Cer 18:2;O2/26:1

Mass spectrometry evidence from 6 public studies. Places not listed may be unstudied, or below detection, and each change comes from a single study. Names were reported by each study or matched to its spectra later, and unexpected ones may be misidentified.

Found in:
- subcutaneous adipose tissue (Homo sapiens) | 1 study
- visceral adipose tissue (Homo sapiens) | 1 study
- MIA PaCa-2 cells (Homo sapiens) | 1 study
- PANC-1 cells (Homo sapiens) | 1 study
- kidney (Mus musculus) | 1 study
- lung (Mus musculus) | 1 study
- lung (Mus musculus with Mycobacterium tuberculosis) | 1 study
- liver (Mus musculus) | 1 study
- liver tumor (Mus musculus) | 1 study
- liver (Rattus norvegicus) | 1 study

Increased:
- liver tumors of male Alb-Cre mice aged 18 months vs livers of male Alb-Cre mice aged 18 months | SART1 knockout liver tumors vs wild type liver, at 18 months | 2.2-fold (n=3)